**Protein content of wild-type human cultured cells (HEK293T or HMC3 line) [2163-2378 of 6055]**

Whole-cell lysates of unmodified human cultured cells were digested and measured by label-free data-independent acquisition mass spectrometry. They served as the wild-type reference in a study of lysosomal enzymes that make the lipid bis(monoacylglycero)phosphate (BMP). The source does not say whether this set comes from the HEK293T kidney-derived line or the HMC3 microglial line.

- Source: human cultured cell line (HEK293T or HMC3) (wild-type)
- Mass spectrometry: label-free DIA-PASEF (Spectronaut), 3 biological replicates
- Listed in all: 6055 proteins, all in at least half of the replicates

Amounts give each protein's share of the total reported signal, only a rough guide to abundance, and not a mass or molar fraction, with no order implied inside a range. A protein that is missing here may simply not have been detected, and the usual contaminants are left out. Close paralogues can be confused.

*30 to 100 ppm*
- ACAA1 3-ketoacyl-CoA thiolase, peroxisomal [P09110]
- ACOX1 Peroxisomal acyl-coenzyme A oxidase 1 [Q15067]
- ACYP1 Acylphosphatase-1 [P07311]
- ADD3 Gamma-adducin [Q9UEY8]
- AKAP8L A-kinase anchor protein 8-like [Q9ULX6]
- ALG8 Alpha-1,3-glucosyltransferase [A0A7P0T919]
- ANKFY1 Rabankyrin-5 [Q9P2R3]
- AP1G1 AP-1 complex subunit gamma-1 [O43747]
- AP2A1 AP-2 complex subunit alpha-1 [O95782]
- APMAP Adipocyte plasma membrane-associated protein [Q9HDC9]
- ARF6 ADP-ribosylation factor 6 [P62330]
- ARFIP1 Arfaptin-1 [P53367]
- ARHGAP17 Rho GTPase-activating protein 17 [Q68EM7]
- ARHGEF1 Rho guanine nucleotide exchange factor 1 [Q92888]
- ARID1A AT-rich interactive domain-containing protein 1A [O14497]
- ARPC1B Actin-related protein 2/3 complex subunit 1B [O15143]
- ATAD3B ATPase family AAA domain-containing protein 3B [Q5T9A4]
- ATP2B1 Plasma membrane calcium-transporting ATPase 1 [P20020]
- B2R6J3 cDNA, FLJ92974, highly similar to Homo sapiens methylmalonic aciduria (cobalamin deficiency) type B(MMAB), mRNA
- B2RC06 Aurora kinase
- BCAT2 Branched-chain-amino-acid aminotransferase, mitochondrial [O15382]
- BDH2 Dehydrogenase/reductase SDR family member 6 [Q9BUT1]
- BID BH3-interacting domain death agonist [P55957]
- BRAT1 Integrator complex assembly factor BRAT1 [Q6PJG6]
- BRCC3 Lys-63-specific deubiquitinase BRCC36 [P46736]
- BRD2 Bromodomain-containing protein 2 [P25440]
- C19orf25 UPF0449 protein C19orf25 [Q9UFG5]
- C2orf49 Ashwin [Q9BVC5]
- CCDC22 Coiled-coil domain-containing protein 22 [O60826]
- CDC45 Cell division control protein 45 homolog [O75419]
- CDK11B Cyclin-dependent kinase 11B [P21127]
- CFAP36 Cilia- and flagella-associated protein 36 [Q96G28]
- CHD1L Chromodomain-helicase-DNA-binding protein 1-like [Q86WJ1]
- CHMP5 Charged multivesicular body protein 5 [Q9NZZ3]
- CIP2A Protein CIP2A [Q8TCG1]
- CISD2 CDGSH iron-sulfur domain-containing protein 2 [Q8N5K1]
- CKAP2 Cytoskeleton associated protein 2 [B2RMQ4]
- CLASP1 CLIP-associating protein 1 [Q7Z460]
- CNOT2 CCR4-NOT transcription complex subunit 2 [Q9NZN8]
- COMMD2 COMM domain-containing protein 2 [Q86X83]
- CORO7 Coronin-7 [P57737]
- CRKL Crk-like protein [P46109]
- CRNKL1 Crooked neck-like protein 1 [Q9BZJ0]
- CSNK1D Casein kinase I isoform delta [P48730]
- CSRP2 Cysteine and glycine-rich protein 2 [Q16527]
- CTSB Cathepsin B [P07858]
- CWC22 Pre-mRNA-splicing factor CWC22 homolog [Q9HCG8]
- CWC27 Spliceosome-associated protein CWC27 homolog [Q6UX04]
- CYB5R1 NADH-cytochrome b5 reductase 1 [Q9UHQ9]
- DECR1 2,4-dienoyl-CoA reductase [(3E)-enoyl-CoA-producing], mitochondrial [Q16698]
- DHX29 ATP-dependent RNA helicase DHX29 [Q7Z478]
- DHX36 ATP-dependent DNA/RNA helicase DHX36 [Q9H2U1]
- DOCK7 Dedicator of cytokinesis protein 7 [Q96N67]
- DPM3 Dolichol-phosphate mannosyltransferase subunit 3 [Q9P2X0]
- EIF2B2 Translation initiation factor eIF2B subunit beta [P49770]
- ELL RNA polymerase II elongation factor ELL [P55199]
- EPB41L3 Band 4.1-like protein 3 [Q9Y2J2]
- ESPL1 Separin [Q14674]
- EXOC4 Exocyst complex component 4 [Q96A65]
- EXOC7 Exocyst complex component 7 [Q9UPT5]
- FBXL12 F-box/LRR-repeat protein 12 [Q9NXK8]
- FKBP8 Peptidyl-prolyl cis-trans isomerase FKBP8 [Q14318]
- FXR2 FMR1 autosomal homolog 2 [A0A994J7P9]
- GAMT Guanidinoacetate N-methyltransferase [Q14353]
- GEMIN6 Gem-associated protein 6 [Q8WXD5]
- GINS1 DNA replication complex GINS protein PSF1 [Q14691]
- GMNN Geminin [O75496]
- GMPPA Mannose-1-phosphate guanylyltransferase regulatory subunit alpha [Q96IJ6]
- GNG12 Guanine nucleotide-binding protein G(I)/G(S)/G(O) subunit gamma-12 [Q9UBI6]
- GNPDA1 Glucosamine-6-phosphate deaminase 1 [P46926]
- GPD1L Glycerol-3-phosphate dehydrogenase 1-like protein [Q8N335]
- GPX4 Phospholipid hydroperoxide glutathione peroxidase GPX4 [P36969]
- GRHPR Glyoxylate reductase/hydroxypyruvate reductase [Q9UBQ7]
- GSS Glutathione synthetase [P48637]
- GTF2A1 Transcription initiation factor IIA subunit 1 [P52655]
- GTF3C2 General transcription factor 3C polypeptide 2 [Q8WUA4]
- GTPBP1 GTP-binding protein 1 [O00178]
- GYS1 Glycogen [starch] synthase, muscle [P13807]
- HACL1 2-hydroxyacyl-CoA lyase 1 [Q9UJ83]
- HAGH Hydroxyacylglutathione hydrolase, mitochondrial [Q16775]
- HIBCH 3-hydroxyisobutyryl-CoA hydrolase, mitochondrial [Q6NVY1]
- HIRIP3 HIRA-interacting protein 3 [Q9BW71]
- HSDL1 Inactive hydroxysteroid dehydrogenase-like protein 1 [Q3SXM5]
- HTT Huntingtin [P42858]
- HZGJ Dynein axonemal assembly factor 10 [Q86YQ0]
- IKBIP Inhibitor of nuclear factor kappa-B kinase-interacting protein [Q70UQ0]
- IMP4 U3 small nucleolar ribonucleoprotein protein IMP4 [Q96G21]
- IMPDH1 Inosine-5'-monophosphate dehydrogenase 1 [P20839]
- ING5 Inhibitor of growth protein 5 [Q8WYH8]
- IPO8 Importin-8 [O15397]
- ISOC2 Isochorismatase domain-containing protein 2 [Q96AB3]
- IWS1 Protein IWS1 homolog [Q96ST2]
- KPNA1 Importin subunit alpha-5 [P52294]
- LAMTOR4 Ragulator complex protein LAMTOR4 [Q0VGL1]
- LEMD3 Inner nuclear membrane protein Man1 [Q9Y2U8]
- LIN28B Protein lin-28 homolog B [Q6ZN17]
- LLGL1 Lethal(2) giant larvae protein homolog 1 [Q15334]
- LMAN2 Vesicular integral-membrane protein VIP36 [Q12907]
- LNPK Endoplasmic reticulum junction formation protein lunapark [Q9C0E8]
- LPCAT1 Lysophosphatidylcholine acyltransferase 1 [Q8NF37]
- LRRFIP1 Leucine-rich repeat flightless-interacting protein 1 [Q32MZ4]
- LSM14A Protein LSM14 homolog A [Q8ND56]
- LZIC Protein LZIC [Q8WZA0]
- MAGT1 Dolichyl-diphosphooligosaccharide--protein glycosyltransferase subunit MAGT1 [Q9H0U3]
- MAP1LC3B2/MAP1LC3B Microtubule-associated protein 1 light chain 3 beta 2 [A6NCE7]
- MED15 Mediator of RNA polymerase II transcription subunit 15 [Q96RN5]
- MPST 3-mercaptopyruvate sulfurtransferase [P25325]
- MRPL15 Large ribosomal subunit protein uL15m [Q9P015]
- MRPL2 Large ribosomal subunit protein uL2m [Q5T653]
- MRPL21 Large ribosomal subunit protein bL21m [Q7Z2W9]
- MRPL41 Large ribosomal subunit protein mL41 [Q8IXM3]
- MRPS31 Small ribosomal subunit protein mS31 [Q92665]
- MRPS5 Small ribosomal subunit protein uS5m [P82675]
- MTMR1 Phosphatidylinositol-3-phosphate phosphatase MTMR1 [Q13613]
- MZT2B Mitotic-spindle organizing protein 2B [Q6NZ67]
- NCK1 SH2/SH3 adapter protein NCK1 [P16333]
- NDUFV3 NADH dehydrogenase [ubiquinone] flavoprotein 3, mitochondrial [P56181]
- NELFE Negative elongation factor E [P18615]
- NFU1 NFU1 iron-sulfur cluster scaffold homolog, mitochondrial [Q9UMS0]
- NLE1 Notchless protein homolog 1 [Q9NVX2]
- NME3 Nucleoside diphosphate kinase 3 [Q13232]
- NOL10 Nucleolar protein 10 [Q9BSC4]
- NOP53 Ribosome biogenesis protein NOP53 [Q9NZM5]
- NR2F2 COUP transcription factor 2 [P24468]
- NUCKS1 Nuclear ubiquitous casein and cyclin-dependent kinase substrate 1 [Q9H1E3]
- NXN Nucleoredoxin [Q6DKJ4]
- OGDH 2-oxoglutarate dehydrogenase complex component E1 [Q02218]
- ORC2 Origin recognition complex subunit 2 [Q13416]
- OSGEP tRNA N6-adenosine threonylcarbamoyltransferase [Q9NPF4]
- PAK1IP1 p21-activated protein kinase-interacting protein 1 [Q9NWT1]
- PARN Poly(A)-specific ribonuclease PARN [O95453]
- PCLAF PCNA-associated factor [Q15004]
- PCYOX1 Prenylcysteine oxidase 1 [Q9UHG3]
- PDCD10 Programmed cell death protein 10 [Q9BUL8]
- PDS5B Sister chromatid cohesion protein PDS5 homolog B [Q9NTI5]
- PGM3 Phosphoacetylglucosamine mutase [O95394]
- PHC2 Polyhomeotic-like protein 2 [Q8IXK0]
- PIR Pirin [O00625]
- PLD3 5'-3' exonuclease PLD3 [Q8IV08]
- POLD2 DNA polymerase delta subunit 2 [P49005]
- POLD3 DNA polymerase delta subunit 3 [Q15054]
- POLR2G DNA-directed RNA polymerase II subunit RPB7 [P62487]
- POLR3D DNA-directed RNA polymerase III subunit RPC4 [P05423]
- POR NADPH--cytochrome P450 reductase [P16435]
- PPP1R2 Protein phosphatase inhibitor 2 [P41236]
- PPP2R1B Serine/threonine-protein phosphatase 2A 65 kDa regulatory subunit A beta isoform [P30154]
- PPP2R5D Serine/threonine-protein phosphatase 2A 56 kDa regulatory subunit delta isoform [Q14738]
- PRCC Proline-rich protein PRCC [Q92733]
- PRPSAP1 Phosphoribosyl pyrophosphate synthase-associated protein 1 [Q14558]
- PSMG2 Proteasome assembly chaperone 2 [Q969U7]
- PTBP2 Polypyrimidine tract-binding protein 2 [Q9UKA9]
- PTPA Serine/threonine-protein phosphatase 2A activator [Q15257]
- PUM1 Pumilio homolog 1 [Q14671]
- PYM1 Partner of Y14 and mago [Q9BRP8]
- Q86U75 Dihydropyrimidinase-like 2
- RAB14 Ras-related protein Rab-14 [P61106]
- RAB18 Ras-related protein Rab-18 [Q9NP72]
- RAB9A Ras-related protein Rab-9A [P51151]
- RABGGTA Geranylgeranyl transferase type-2 subunit alpha [Q92696]
- RABL6 Rab-like protein 6 [Q3YEC7]
- RAP2B Ras-related protein Rap-2b [P61225]
- RBMX2 RNA-binding motif protein, X-linked 2 [Q9Y388]
- RELA Transcription factor p65 [Q04206]
- RIOK1 Serine/threonine-protein kinase RIO1 [Q9BRS2]
- RNASEH2A Ribonuclease H2 subunit A [O75792]
- RNF20 E3 ubiquitin-protein ligase BRE1A [Q5VTR2]
- RNF214 RING finger protein 214 [Q8ND24]
- RPL22L1 Ribosomal protein eL22-like [Q6P5R6]
- RUFY1 RUN and FYVE domain-containing protein 1 [Q96T51]
- SACM1L Phosphatidylinositol-3-phosphatase SAC1 [Q9NTJ5]
- SCARB1 Scavenger receptor class B member 1 [Q8WTV0]
- SCML2 Sex comb on midleg-like protein 2 [Q9UQR0]
- SEC63 Translocation protein SEC63 homolog [Q9UGP8]
- SEPTIN6 Septin-6 [Q14141]
- SLC25A4 ADP/ATP translocase 1 [P12235]
- SLC35A4 SLC35A4 upstream open reading frame protein [L0R6Q1]
- SLC35B2 Adenosine 3'-phospho 5'-phosphosulfate transporter 1 [Q8TB61]
- SMARCE1 SWI/SNF-related matrix-associated actin-dependent regulator of chromatin subfamily E member 1 [Q969G3]
- SPEN Msx2-interacting protein [Q96T58]
- SPR Sepiapterin reductase [P35270]
- SQSTM1 Sequestosome-1 [Q13501]
- SSU72 RNA polymerase II subunit A C-terminal domain phosphatase SSU72 [Q9NP77]
- STRBP Spermatid perinuclear RNA-binding protein [Q96SI9]
- STRN3 Striatin-3 [Q13033]
- TECR Very-long-chain enoyl-CoA reductase [Q9NZ01]
- TERF2IP Telomeric repeat-binding factor 2-interacting protein 1 [Q9NYB0]
- THOC1 THO complex subunit 1 [Q96FV9]
- THOC5 THO complex subunit 5 [Q13769]
- THOC7 THO complex subunit 7 [Q6I9Y2]
- TIMM23 Mitochondrial import inner membrane translocase subunit Tim23 [O14925]
- TIMMDC1 Complex I assembly factor TIMMDC1, mitochondrial [Q9NPL8]
- TMEM167A Protein kish-A [Q8TBQ9]
- TMEM43 Transmembrane protein 43 [Q9BTV4]
- TMX2 Thioredoxin-related transmembrane protein 2 [Q9Y320]
- TPP1 Tripeptidyl-peptidase 1 [O14773]
- TRIP12 E3 ubiquitin-protein ligase [A0A6Q8PHK0]
- TRMT1 tRNA (guanine(26)-N(2))-dimethyltransferase [Q9NXH9]
- TRMT6 tRNA (adenine(58)-N(1))-methyltransferase non-catalytic subunit TRM6 [Q9UJA5]
- TSG101 Tumor susceptibility gene 101 protein [Q99816]
- TSSC4 U5 small nuclear ribonucleoprotein TSSC4 [Q9Y5U2]
- UGP2 UTP--glucose-1-phosphate uridylyltransferase [Q16851]
- UQCR10 Cytochrome b-c1 complex subunit 9 [Q9UDW1]
- USP19 Ubiquitin carboxyl-terminal hydrolase 19 [O94966]
- UTP15 U3 small nucleolar RNA-associated protein 15 homolog [Q8TED0]
- VAPB Vesicle-associated membrane protein-associated protein B/C [O95292]
- VPS25 Vacuolar protein-sorting-associated protein 25 [Q9BRG1]
- VPS45 Vacuolar protein sorting-associated protein 45 [Q9NRW7]
- WDR33 pre-mRNA 3' end processing protein WDR33 [Q9C0J8]
- WDR48 WD repeat-containing protein 48 [Q8TAF3]
- WDR54 WD repeat-containing protein 54 [Q9H977]
- XAB2 Pre-mRNA-splicing factor SYF1 [Q9HCS7]
- ZC3H14 Zinc finger CCCH domain-containing protein 14 [Q6PJT7]
- ZC3H4 Zinc finger CCCH domain-containing protein 4 [Q9UPT8]
- ZMPSTE24 CAAX prenyl protease 1 homolog [O75844]
- ZNF706 Zinc finger protein 706 [Q9Y5V0]
- ZWINT ZW10 interactor, isoform CRA_b [A0A024QZN5]